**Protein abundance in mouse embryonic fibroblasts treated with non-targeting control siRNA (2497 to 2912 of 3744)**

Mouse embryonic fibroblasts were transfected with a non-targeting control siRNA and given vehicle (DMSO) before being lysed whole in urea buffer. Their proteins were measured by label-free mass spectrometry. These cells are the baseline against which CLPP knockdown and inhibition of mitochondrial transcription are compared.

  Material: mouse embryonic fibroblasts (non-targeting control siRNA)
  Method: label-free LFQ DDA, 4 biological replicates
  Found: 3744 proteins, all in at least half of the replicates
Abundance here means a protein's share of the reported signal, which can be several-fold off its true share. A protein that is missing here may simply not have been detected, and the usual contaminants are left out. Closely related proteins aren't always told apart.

Akap1 (A-kinase anchor protein 1, mitochondrial): 42 ppm; Mrpl39 (Large ribosomal subunit protein mL39): 42 ppm, seen in 3 of 4; Gpx8 (Probable glutathione peroxidase 8): 42 ppm; Rbm19 (Probable RNA-binding protein 19): 42 ppm; Pex14 (Peroxisomal membrane protein PEX14): 42 ppm; Gadd45gip1 (Large ribosomal subunit protein mL64): 42 ppm; Mrfap1 (MORF4 family-associated protein 1): 41 ppm, seen in 2 of 4; Atp6v1c1 (V-type proton ATPase subunit C 1): 41 ppm; Acadsb (Short/branched chain specific acyl-CoA dehydrogenase, mitochondrial): 41 ppm.
Fbln2 (Fibulin-2): 41 ppm; Urod (Uroporphyrinogen decarboxylase): 41 ppm; Polb (DNA polymerase beta): 41 ppm; Mrps34 (Small ribosomal subunit protein mS34): 41 ppm; Slc7a6os (Probable RNA polymerase II nuclear localization protein SLC7A6OS): 41 ppm; Atp6v1f (V-type proton ATPase subunit F): 41 ppm; Dhx30 (ATP-dependent RNA helicase DHX30): 41 ppm; Gys1 (Glycogen [starch] synthase, muscle): 41 ppm; Ap3b1 (AP-3 complex subunit beta-1): 41 ppm.
Cwc22 (Pre-mRNA-splicing factor CWC22 homolog): 41 ppm; Heatr5b (HEAT repeat-containing protein 5B): 41 ppm; Snf8 (Vacuolar-sorting protein SNF8): 41 ppm, seen in 3 of 4; Acbd3 (Golgi resident protein GCP60): 41 ppm; Crlf3 (Cytokine receptor-like factor 3): 41 ppm; Morf4l2 (Mortality factor 4-like protein 2): 41 ppm; Spata16 (Spermatogenesis-associated protein 16): 41 ppm; Mycbp (c-Myc-binding protein): 41 ppm; Eif2b3 (Translation initiation factor eIF2B subunit gamma): 41 ppm.
Nelfb (Negative elongation factor B): 41 ppm; Aak1 (Uncharacterized protein FLJ45252 homolog): 41 ppm; Nop9 (Nucleolar protein 9): 41 ppm; Septin5 (Septin-5): 41 ppm; Gclc (Glutamate--cysteine ligase catalytic subunit): 41 ppm; Nceh1 (Neutral cholesterol ester hydrolase 1): 41 ppm; Naa20 (N-alpha-acetyltransferase 20): 41 ppm; Commd8 (COMM domain-containing protein 8): 41 ppm; Strip1 (Striatin-interacting protein 1): 41 ppm.
Ddx49 (Probable ATP-dependent RNA helicase DDX49): 41 ppm; Nab2 (NGFI-A-binding protein 2): 41 ppm; Creb1 (Cyclic AMP-responsive element-binding protein 1): 41 ppm; Aqr (RNA helicase aquarius): 41 ppm; Nmd3 (60S ribosomal export protein NMD3): 41 ppm; Col6a1 (Collagen alpha-1(VI) chain): 41 ppm; Cbr3 (Carbonyl reductase [NADPH] 3): 40 ppm; Cdc16 (Cell division cycle protein 16 homolog): 40 ppm; Sptlc1 (Serine palmitoyltransferase 1): 40 ppm.
Akr7a2 (Aflatoxin B1 aldehyde reductase member 2): 40 ppm; Imp4 (U3 small nucleolar ribonucleoprotein protein IMP4): 40 ppm, seen in 3 of 4; Ylpm1 (YLP motif-containing protein 1): 40 ppm; Pum1 (Pumilio homolog 1): 40 ppm; Aarsd1 (Alanyl-tRNA editing protein Aarsd1): 40 ppm; Yme1l1 (ATP-dependent zinc metalloprotease YME1L1): 40 ppm; Papola (Poly(A) polymerase alpha): 40 ppm; Gatd3 (Glutamine amidotransferase-like class 1 domain-containing protein 3, mitochondrial): 40 ppm; Pofut1 (GDP-fucose protein O-fucosyltransferase 1): 40 ppm.
Plbd2 (Putative phospholipase B-like 2): 40 ppm; Pak1 (Serine/threonine-protein kinase PAK 1): 40 ppm; Rock2 (Rho-associated protein kinase 2): 40 ppm; Sting1 (Stimulator of interferon genes protein): 40 ppm; Kif20b (Kinesin-like protein KIF20B): 40 ppm; Eefsec (Selenocysteine-specific elongation factor): 40 ppm; Wdr26 (WD repeat-containing protein 26): 40 ppm; Cxadr (Coxsackievirus and adenovirus receptor homolog): 40 ppm; Ankle2 (Ankyrin repeat and LEM domain-containing protein 2): 40 ppm.
Pcyox1 (Prenylcysteine oxidase 1): 40 ppm; Cdca8 (Borealin): 40 ppm; Dnajc5 (DnaJ homolog subfamily C member 5): 40 ppm; Hmgn3 (High mobility group nucleosome-binding domain-containing protein 3): 40 ppm; Hddc2 (5'-deoxynucleotidase HDDC2): 40 ppm; Tcf25 (Ribosome quality control complex subunit TCF25): 40 ppm; Rbm42 (RNA-binding protein 42): 40 ppm; Pdlim4 (PDZ and LIM domain protein 4): 40 ppm; Pdia5 (Protein disulfide-isomerase A5): 40 ppm.
Ndufb5 (NADH dehydrogenase [ubiquinone] 1 beta subcomplex subunit 5, mitochondrial): 40 ppm; Cnot3 (CCR4-NOT transcription complex subunit 3): 40 ppm; Mrps28 (Small ribosomal subunit protein bS1m): 40 ppm; Ppil3 (Peptidyl-prolyl cis-trans isomerase-like 3): 39 ppm; Mllt11 (Protein AF1q): 39 ppm; Cdc40 (Pre-mRNA-processing factor 17): 39 ppm; Wdhd1 (WD repeat and HMG-box DNA-binding protein 1): 39 ppm; Abhd12 (Lysophosphatidylserine lipase ABHD12): 39 ppm; Mrpl37 (Large ribosomal subunit protein mL37): 39 ppm.
Lclat1 (Lysocardiolipin acyltransferase 1): 39 ppm; Gigyf2 (GRB10-interacting GYF protein 2): 39 ppm; Ube3a (Ubiquitin-protein ligase E3A): 39 ppm; Dclk1 (Serine/threonine-protein kinase DCLK1): 39 ppm; Trmt2a (tRNA (uracil-5-)-methyltransferase homolog A): 39 ppm; Xrcc1 (DNA repair protein XRCC1): 39 ppm; Ppp1r10 (Serine/threonine-protein phosphatase 1 regulatory subunit 10): 39 ppm; Ubac2 (Ubiquitin-associated domain-containing protein 2): 39 ppm; Mff (Mitochondrial fission factor): 39 ppm.
Mapre3 (Microtubule-associated protein RP/EB family member 3): 39 ppm; Prkca (Protein kinase C alpha type): 39 ppm; Mvb12a (Multivesicular body subunit 12A): 39 ppm; Noc4l (Nucleolar complex protein 4 homolog): 39 ppm; Ccnh (Cyclin-H): 39 ppm; Ap1s1 (AP-1 complex subunit sigma-1A): 39 ppm; Casc3 (Protein CASC3): 39 ppm; Pold2 (DNA polymerase delta subunit 2): 39 ppm; Pdk3 ([Pyruvate dehydrogenase (acetyl-transferring)] kinase isozyme 3, mitochondrial): 39 ppm.
Appl1 (DCC-interacting protein 13-alpha): 39 ppm; Chlsn (Cholesin): 39 ppm; Flot1 (Flotillin-1): 39 ppm; Psme4 (Proteasome activator complex subunit 4): 39 ppm; Plekhh1 (Pleckstrin homology domain-containing family H member 1): 39 ppm; Acyp1 (Acylphosphatase-1): 39 ppm; Washc5 (WASH complex subunit 5): 39 ppm; Klc2 (Kinesin light chain 2): 39 ppm; Fxr2 (RNA-binding protein FXR2): 39 ppm.
Fam111a (Serine protease FAM111A): 38 ppm; Lzic (Protein LZIC): 38 ppm; Dr1 (Protein Dr1): 38 ppm; Myo1e (Unconventional myosin-Ie): 38 ppm; Esf1 (ESF1 homolog): 38 ppm, seen in 3 of 4; Gk (Glycerol kinase): 38 ppm; Atp6v1h (V-type proton ATPase subunit H): 38 ppm; Q3TQI7 (Splicing factor C9orf78 homolog): 38 ppm; Arf2 (ADP-ribosylation factor 2): 38 ppm.
Exosc1 (Exosome complex component CSL4): 38 ppm; Gsdmd (Gasdermin-D): 38 ppm; Mettl1 (tRNA (guanine-N(7)-)-methyltransferase): 38 ppm; Preb (Guanine nucleotide-exchange factor SEC12): 38 ppm; Nnt (NAD(P) transhydrogenase, mitochondrial): 38 ppm; Ccdc6 (Coiled-coil domain-containing protein 6): 38 ppm; Ndufb9 (NADH dehydrogenase [ubiquinone] 1 beta subcomplex subunit 9): 38 ppm; Ubxn7 (UBX domain-containing protein 7): 38 ppm; Ppil4 (Peptidyl-prolyl cis-trans isomerase-like 4): 38 ppm.
Tollip (Toll-interacting protein): 38 ppm; Exoc8 (Exocyst complex component 8): 38 ppm; Dera (Deoxyribose-phosphate aldolase): 38 ppm; Brk1 (Protein BRICK1): 38 ppm; Sqor (Sulfide:quinone oxidoreductase, mitochondrial): 38 ppm; Rnmt (mRNA cap guanine-N(7) methyltransferase): 38 ppm; Apc (Adenomatous polyposis coli protein): 38 ppm; Sra1 (Steroid receptor RNA activator 1): 38 ppm; Pcbp4 (Poly(rC)-binding protein 4): 38 ppm.
Cnbp (CCHC-type zinc finger nucleic acid binding protein): 38 ppm; Cebpz (CCAAT/enhancer-binding protein zeta): 38 ppm; Smpd4 (Sphingomyelin phosphodiesterase 4): 38 ppm; Srbd1 (S1 RNA-binding domain-containing protein 1): 38 ppm, seen in 3 of 4; Hint2 (Adenosine 5'-monophosphoramidase HINT2): 38 ppm; Nid2 (Nidogen-2): 38 ppm; Lnpep (Leucyl-cystinyl aminopeptidase): 38 ppm; Ptpn12 (Tyrosine-protein phosphatase non-receptor type 12): 38 ppm; Zfpl1 (Zinc finger protein-like 1): 38 ppm.
Kdm1a (Lysine-specific histone demethylase 1A): 38 ppm; Tbce (Tubulin-specific chaperone E): 38 ppm; Enoph1 (Enolase-phosphatase E1): 38 ppm; Fdx1 (Adrenodoxin, mitochondrial): 38 ppm; Riok2 (Serine/threonine-protein kinase RIO2): 38 ppm; Paf1 (RNA polymerase II-associated factor 1 homolog): 38 ppm; Prkag1 (5'-AMP-activated protein kinase subunit gamma-1): 38 ppm; Rab34 (Ras-related protein Rab-34): 38 ppm; Tapbp (Tapasin): 38 ppm.
Sdcbp (Syntenin-1): 38 ppm; Adam10 (Disintegrin and metalloproteinase domain-containing protein 10): 37 ppm; Gstt1 (Glutathione S-transferase theta-1): 37 ppm, seen in 3 of 4; Hdgfl3 (Hepatoma-derived growth factor-related protein 3): 37 ppm; Tcirg1 (V-type proton ATPase subunit a): 37 ppm; Dimt1 (Dimethyladenosine transferase): 37 ppm; Stx8 (Syntaxin-8): 37 ppm; Poglut3 (Protein O-glucosyltransferase 3): 37 ppm; Pcm1 (Pericentriolar material 1 protein): 37 ppm.
Arhgef1 (Rho guanine nucleotide exchange factor 1): 37 ppm; Phldb1 (Pleckstrin homology-like domain family B member 1): 37 ppm; Pold1 (DNA polymerase delta catalytic subunit): 37 ppm; Pkp2 (Plakophilin-2): 37 ppm; Minpp1 (Multiple inositol polyphosphate phosphatase 1): 37 ppm; Mrps15 (Small ribosomal subunit protein uS15m): 37 ppm; Pde12 (2',5'-phosphodiesterase 12): 37 ppm; Dhrs13 (Dehydrogenase/reductase SDR family member 13): 37 ppm; Anapc2 (Anaphase-promoting complex subunit 2): 37 ppm.
Rcl1 (RNA 3'-terminal phosphate cyclase-like protein): 37 ppm; Morf4l1 (Mortality factor 4-like protein 1): 37 ppm; Bms1 (BMS1 homolog, ribosome assembly protein (Yeast)): 37 ppm; Rab3gap2 (Rab3 GTPase-activating protein non-catalytic subunit): 37 ppm; Tom1l2 (TOM1-like protein 2): 37 ppm; Mrpl14 (Large ribosomal subunit protein uL14m): 37 ppm; Sptlc2 (Serine palmitoyltransferase 2): 37 ppm; Atp6v0a1 (V-type proton ATPase 116 kDa subunit a 1): 37 ppm; Atg4b (Cysteine protease ATG4B): 37 ppm.
Iws1 (Protein IWS1 homolog): 37 ppm; Ece1 (Endothelin-converting enzyme 1): 37 ppm; Ltv1 (Protein LTV1 homolog): 37 ppm; Wiz (Protein Wiz): 37 ppm; Arf6 (ADP-ribosylation factor 6): 37 ppm; Dmap1 (DNA methyltransferase 1-associated protein 1): 37 ppm; Apool (MICOS complex subunit Mic27): 37 ppm; Sumf2 (Inactive C-alpha-formylglycine-generating enzyme 2): 37 ppm; Dus3l (tRNA-dihydrouridine(47) synthase [NAD(P)(+)]-like): 37 ppm.
Tom1 (Target of Myb1 membrane trafficking protein): 37 ppm; Actr10 (Actin-related protein 10): 37 ppm; Tbrg4 (FAST kinase domain-containing protein 4): 37 ppm; Trip4 (Activating signal cointegrator 1): 37 ppm; Faf1 (FAS-associated factor 1): 37 ppm; Nmt2 (Glycylpeptide N-tetradecanoyltransferase 2): 37 ppm; Rnf40 (E3 ubiquitin-protein ligase BRE1B): 37 ppm; Gins2 (DNA replication complex GINS protein PSF2): 37 ppm; Prkar2b (cAMP-dependent protein kinase type II-beta regulatory subunit): 37 ppm.
Ano10 (Anoctamin-10): 37 ppm; Gcsh (Glycine cleavage system H protein, mitochondrial): 37 ppm; Gosr1 (Golgi SNAP receptor complex member 1): 37 ppm; Mrpl40 (Large ribosomal subunit protein mL40): 37 ppm; Anapc1 (Anaphase-promoting complex subunit 1): 37 ppm; Mrpl2 (Large ribosomal subunit protein uL2m): 37 ppm; Irf2bp2 (Interferon regulatory factor 2-binding protein 2): 37 ppm; Coa6 (Cytochrome c oxidase assembly factor 6 homolog): 36 ppm; Wasf2 (Actin-binding protein WASF2): 36 ppm.
Cenpv (Centromere protein V): 36 ppm; Ezh2 (Histone-lysine N-methyltransferase EZH2): 36 ppm; Mrps27 (Small ribosomal subunit protein mS27): 36 ppm; Pgm3 (Phosphoacetylglucosamine mutase): 36 ppm; Sgpp1 (Sphingosine-1-phosphate phosphatase 1): 36 ppm; Babam2 (BRISC and BRCA1-A complex member 2): 36 ppm; Ptpn1 (Tyrosine-protein phosphatase non-receptor type 1): 36 ppm; Mms19 (MMS19 nucleotide excision repair protein homolog): 36 ppm; Mxra7 (Matrix-remodeling-associated protein 7): 36 ppm.
Rnf2 (E3 ubiquitin-protein ligase RING2): 36 ppm; Ccdc51 (Mitochondrial potassium channel): 36 ppm; Cdc23 (Cell division cycle protein 23 homolog): 36 ppm; Vti1b (Vesicle transport through interaction with t-SNAREs homolog 1B): 36 ppm, seen in 3 of 4; Pip4p2/Pip4p1 (Type 2 phosphatidylinositol 4,5-bisphosphate 4-phosphatase): 36 ppm; Znf622 (Cytoplasmic 60S subunit biogenesis factor ZNF622): 36 ppm; Sms (Spermine synthase): 36 ppm; Snx17 (Sorting nexin-17): 36 ppm; Rps19bp1 (Active regulator of SIRT1): 36 ppm.
Ado (2-aminoethanethiol dioxygenase): 36 ppm; Ephx1 (Epoxide hydrolase 1): 36 ppm; Gstm2 (Glutathione S-transferase Mu 2): 36 ppm; Eif4g3 (Eukaryotic translation initiation factor 4 gamma 3): 36 ppm, seen in 3 of 4; Ube2g1 (Ubiquitin-conjugating enzyme E2 G1): 36 ppm; Cwf19l1 (CWF19-like protein 1): 36 ppm; Kank2 (KN motif and ankyrin repeat domain-containing protein 2): 36 ppm; Mccc1 (Methylcrotonoyl-CoA carboxylase subunit alpha, mitochondrial): 36 ppm, seen in 3 of 4; Emg1 (Ribosomal RNA small subunit methyltransferase NEP1): 36 ppm.
Ncapg2 (Condensin-2 complex subunit G2): 36 ppm; Btaf1 (B-TFIID TATA-box binding protein associated factor 1): 36 ppm; Baz1a (Bromodomain adjacent to zinc finger domain protein 1A): 36 ppm; Ctnnbl1 (Beta-catenin-like protein 1): 36 ppm; Mnat1 (CDK-activating kinase assembly factor MAT1): 36 ppm; Mrps16 (Small ribosomal subunit protein bS16m): 36 ppm; Pcyt1a (Choline-phosphate cytidylyltransferase A): 35 ppm; Birc5 (Baculoviral IAP repeat-containing protein 5): 35 ppm; Trmt10a (tRNA methyltransferase 10 homolog A): 35 ppm, seen in 3 of 4.
Plscr1 (Phospholipid scramblase 1): 35 ppm; Opa1 (Dynamin-like GTPase OPA1, mitochondrial): 35 ppm; Gcc2 (GRIP and coiled-coil domain-containing protein 2): 35 ppm; Glyr1 (Cytokine-like nuclear factor N-PAC): 35 ppm; Tead1 (Transcriptional enhancer factor TEF-1): 35 ppm, seen in 3 of 4; Ppp3cb (Serine/threonine-protein phosphatase 2B catalytic subunit beta isoform): 35 ppm; Lsm1 (U6 snRNA-associated Sm-like protein LSm1): 35 ppm; Rsf1 (Remodeling and spacing factor 1): 35 ppm; Senp3 (Sentrin-specific protease 3): 35 ppm.
Wdr70 (WD repeat-containing protein 70): 35 ppm; Cep170 (Centrosomal protein of 170 kDa): 35 ppm; Hspa13 (Heat shock 70 kDa protein 13): 35 ppm; Glrx (Glutaredoxin-1): 35 ppm; Wnk1 (Serine/threonine-protein kinase WNK1): 35 ppm; Tgfb1i1 (Transforming growth factor beta-1-induced transcript 1 protein): 35 ppm; Mrpl47 (Large ribosomal subunit protein uL29m): 35 ppm; Erc1 (ELKS/Rab6-interacting/CAST family member 1): 35 ppm; Gpd1l (Glycerol-3-phosphate dehydrogenase 1-like protein): 35 ppm.
Ehmt2 (Histone-lysine N-methyltransferase EHMT2): 35 ppm; Pex3 (Peroxisomal biogenesis factor 3): 35 ppm; Wls (Protein wntless homolog): 35 ppm; Ctr9 (RNA polymerase-associated protein CTR9 homolog): 35 ppm; Herc4 (Probable E3 ubiquitin-protein ligase HERC4): 35 ppm; Ngdn (Neuroguidin): 35 ppm; Ampd2 (AMP deaminase 2): 35 ppm; Nob1 (RNA-binding protein NOB1): 35 ppm; Mrpl53 (Large ribosomal subunit protein mL53): 35 ppm.
Slc25a1 (Tricarboxylate transport protein, mitochondrial): 35 ppm; Dpm1 (Dolichol-phosphate mannosyltransferase subunit 1): 35 ppm; Nelfe (Negative elongation factor E): 35 ppm; Specc1l (Cytospin-A): 34 ppm; Slc1a5 (Neutral amino acid transporter B(0)): 34 ppm; Cmtr1 (Cap-specific mRNA (nucleoside-2'-O-)-methyltransferase 1): 34 ppm; Gnpnat1 (Glucosamine 6-phosphate N-acetyltransferase): 34 ppm; Taco1 (Translational activator of cytochrome c oxidase 1): 34 ppm; Ifi30 (Gamma-interferon-inducible lysosomal thiol reductase): 34 ppm.
Fnta (Protein farnesyltransferase/geranylgeranyltransferase type-1 subunit alpha): 34 ppm; Gnl2 (Nucleolar GTP-binding protein 2): 34 ppm; Gid8 (Glucose-induced degradation protein 8 homolog): 34 ppm; Ik (Protein Red): 34 ppm; Surf1 (Surfeit locus protein 1): 34 ppm; Scarb1 (Scavenger receptor class B member 1): 34 ppm; Vps37c (Vacuolar protein sorting-associated protein 37C): 34 ppm; Zng1 (Zinc-regulated GTPase metalloprotein activator 1): 34 ppm; Lrch4 (Leucine-rich repeat and calponin homology domain-containing protein 4): 34 ppm, seen in 2 of 4.
Chchd6 (MICOS complex subunit Mic25): 34 ppm; Mrps6 (Small ribosomal subunit protein bS6m): 34 ppm; Oxr1 (Oxidation resistance protein 1): 34 ppm; Plcg1 (1-phosphatidylinositol 4,5-bisphosphate phosphodiesterase gamma-1): 34 ppm; Exosc4 (Exosome complex component RRP41): 34 ppm; Map4k4 (Mitogen-activated protein kinase kinase kinase kinase 4): 34 ppm; Pacsin3 (Protein kinase C and casein kinase II substrate protein 3): 34 ppm; Eps8 (Epidermal growth factor receptor kinase substrate 8): 34 ppm; Slc12a4 (Solute carrier family 12 member 4): 34 ppm.
Strn4 (Striatin-4): 34 ppm; Nsd2 (Histone-lysine N-methyltransferase NSD2): 34 ppm; Selenof (Selenoprotein F): 34 ppm; Cdkn2aipnl (CDKN2AIP N-terminal-like protein): 34 ppm; Yipf5 (Protein YIPF5): 34 ppm; Obsl1 (Obscurin-like protein 1): 34 ppm; Ubr2 (E3 ubiquitin-protein ligase UBR2): 34 ppm; Brd2 (Bromodomain-containing protein 2): 33 ppm; Csnk1a1 (Casein kinase I isoform alpha): 33 ppm.
Tbc1d10a (TBC1 domain family member 10A): 33 ppm; Ccdc22 (Coiled-coil domain-containing protein 22): 33 ppm; Kcmf1 (E3 ubiquitin-protein ligase KCMF1): 33 ppm; Ptk2 (Focal adhesion kinase 1): 33 ppm; Mrpl10 (Large ribosomal subunit protein uL10m): 33 ppm; Eif1a (Eukaryotic translation initiation factor 1A): 33 ppm; Edc3 (Enhancer of mRNA-decapping protein 3): 33 ppm; Fto (Alpha-ketoglutarate-dependent dioxygenase FTO): 33 ppm; Sdhc (Succinate dehydrogenase cytochrome b560 subunit, mitochondrial): 33 ppm.
Cep55 (Centrosomal protein of 55 kDa): 33 ppm; Med1 (Mediator of RNA polymerase II transcription subunit 1): 33 ppm; Rbm7 (RNA-binding protein 7): 33 ppm; Dlg1 (Disks large homolog 1): 33 ppm; Gosr2 (Golgi SNAP receptor complex member 2): 33 ppm; Sntb2 (Beta-2-syntrophin): 33 ppm; Otud4 (OTU domain-containing protein 4): 33 ppm; Mdn1 (Midasin): 33 ppm; Gtf3c4 (General transcription factor 3C polypeptide 4): 33 ppm.
Mrpl11 (Large ribosomal subunit protein uL11m): 33 ppm; Cpd (Carboxypeptidase D): 33 ppm; Nucks1 (Nuclear ubiquitous casein and cyclin-dependent kinase substrate 1): 33 ppm, seen in 3 of 4; Rida (2-iminobutanoate/2-iminopropanoate deaminase): 33 ppm, seen in 3 of 4; Klhl22 (Kelch-like protein 22): 33 ppm, seen in 3 of 4; Dennd10 (DENN domain-containing protein 10): 33 ppm; Qrich1 (Transcriptional regulator QRICH1): 33 ppm; Afg3l2 (Mitochondrial inner membrane m-AAA protease component AFG3L2): 33 ppm; Babam1 (BRISC and BRCA1-A complex member 1): 33 ppm.
Rap1a (Ras-related protein Rap-1A): 33 ppm; Ppie (Peptidyl-prolyl cis-trans isomerase E): 33 ppm; Ctdp1 (RNA polymerase II subunit A C-terminal domain phosphatase): 33 ppm; Gpt2 (Alanine aminotransferase 2): 33 ppm; Swap70 (Switch-associated protein 70): 33 ppm; Cirbp (Cold-inducible RNA-binding protein): 33 ppm; Prune1 (Exopolyphosphatase PRUNE1): 33 ppm; Cggbp1 (CGG triplet repeat-binding protein 1): 33 ppm; Clpx (ATP-dependent clpX-like chaperone, mitochondrial): 33 ppm.
Gmpr2 (GMP reductase 2): 33 ppm; Dhcr7 (7-dehydrocholesterol reductase): 33 ppm; Nol10 (Nucleolar protein 10): 33 ppm; Mecr (Enoyl-[acyl-carrier-protein] reductase, mitochondrial): 33 ppm; Pmpca (Mitochondrial-processing peptidase subunit alpha): 33 ppm; Cdc42ep1 (Cdc42 effector protein 1): 33 ppm; Acsl5 (Long-chain-fatty-acid--CoA ligase 5): 33 ppm; Polr1a (DNA-directed RNA polymerase I subunit RPA1): 33 ppm, seen in 3 of 4; Sec16a (Protein transport protein Sec16A): 32 ppm.
Isoc1 (Isochorismatase domain-containing protein 1): 32 ppm; Ncbp2 (Nuclear cap-binding protein subunit 2): 32 ppm; Ap3s1 (AP-3 complex subunit sigma-1): 32 ppm; Nup58 (Nucleoporin p58/p45): 32 ppm; Abi1 (Abl interactor 1): 32 ppm; Cdc27 (Cell division cycle protein 27 homolog): 32 ppm; Znf830 (Zinc finger protein 830): 32 ppm; Mrps9 (Small ribosomal subunit protein uS9m): 32 ppm; Arglu1 (Arginine and glutamate-rich protein 1): 32 ppm, seen in 2 of 4.
Ermp1 (Endoplasmic reticulum metallopeptidase 1): 32 ppm; Cpt2 (Carnitine O-palmitoyltransferase 2, mitochondrial): 32 ppm; Ndufa7 (NADH dehydrogenase [ubiquinone] 1 alpha subcomplex subunit 7): 32 ppm; Pex39 (Peroxisomal biogenesis factor 39): 32 ppm; Fcf1 (rRNA-processing protein FCF1 homolog): 32 ppm; Tsen34 (tRNA-splicing endonuclease subunit Sen34): 32 ppm; Jup (Junction plakoglobin): 32 ppm; Mrpl1 (Large ribosomal subunit protein uL1m): 32 ppm; Gmppb (Mannose-1-phosphate guanylyltransferase catalytic subunit beta): 32 ppm.
Tomm5 (Mitochondrial import receptor subunit TOM5 homolog): 32 ppm; Exoc3 (Exocyst complex component 3): 32 ppm; Slc30a7 (Zinc transporter 7): 32 ppm; Galnt2 (Polypeptide N-acetylgalactosaminyltransferase 2): 32 ppm; Ufc1 (Ubiquitin-fold modifier-conjugating enzyme 1): 32 ppm; Pip4k2b (Phosphatidylinositol 5-phosphate 4-kinase type-2 beta): 32 ppm; Pnkp (Bifunctional polynucleotide phosphatase/kinase): 32 ppm; Snap29 (Synaptosomal-associated protein 29): 32 ppm, seen in 3 of 4; Tars2 (Threonine--tRNA ligase, mitochondrial): 32 ppm, seen in 2 of 4.
Nuf2 (Kinetochore protein Nuf2): 32 ppm; Txndc15 (Thioredoxin domain-containing protein 15): 32 ppm; Ddx10 (Probable ATP-dependent RNA helicase DDX10): 32 ppm; Necap1 (Adaptin ear-binding coat-associated protein 1): 32 ppm; Phldb2 (Pleckstrin homology-like domain family B member 2): 32 ppm; Nfix (Nuclear factor 1): 32 ppm; Dctn6 (Dynactin subunit 6): 32 ppm; Lama5 (Laminin subunit alpha-5): 32 ppm; Arl8a (ADP-ribosylation factor-like protein 8A): 32 ppm.
Chmp3 (Charged multivesicular body protein 3): 31 ppm; Fig4 (Polyphosphoinositide phosphatase): 31 ppm; Epm2aip1 (EPM2A-interacting protein 1): 31 ppm; App (Amyloid-beta precursor protein): 31 ppm; Ifrd1 (Interferon-related developmental regulator 1): 31 ppm; Hexb (Beta-hexosaminidase subunit beta): 31 ppm; Mapkapk5 (MAP kinase-activated protein kinase 5): 31 ppm; Gnaq (Guanine nucleotide-binding protein G(q) subunit alpha): 31 ppm; Mta1 (Metastasis-associated protein MTA1): 31 ppm.
Fam114a2 (Protein FAM114A2): 31 ppm; Prcp (Lysosomal Pro-X carboxypeptidase): 31 ppm; Cbr2 (Carbonyl reductase [NADPH] 2): 31 ppm; Pole (DNA polymerase epsilon catalytic subunit A): 31 ppm; Naa30 (N-alpha-acetyltransferase 30): 31 ppm; Incenp (Inner centromere protein): 31 ppm; Med19 (Mediator of RNA polymerase II transcription subunit 19): 31 ppm; Pon2 (Serum paraoxonase/arylesterase 2): 31 ppm; Ahctf1 (Protein ELYS): 31 ppm.
Rbm22 (Pre-mRNA-splicing factor RBM22): 31 ppm; Atad5 (ATPase family AAA domain-containing protein 5): 31 ppm; Sigmar1 (Sigma non-opioid intracellular receptor 1): 31 ppm; Yes1 (Tyrosine-protein kinase Yes): 31 ppm; Myo5a (Unconventional myosin-Va): 31 ppm; Cdk9 (Cyclin-dependent kinase 9): 31 ppm, seen in 3 of 4; Smpdl3b (Acid sphingomyelinase-like phosphodiesterase 3b): 31 ppm; Smyd5 (Protein-lysine N-trimethyltransferase SMYD5): 31 ppm; Ublcp1 (Ubiquitin-like domain-containing CTD phosphatase 1): 31 ppm.
Tjap1 (Tight junction-associated protein 1): 31 ppm; Ccnt1 (Cyclin-T1): 31 ppm.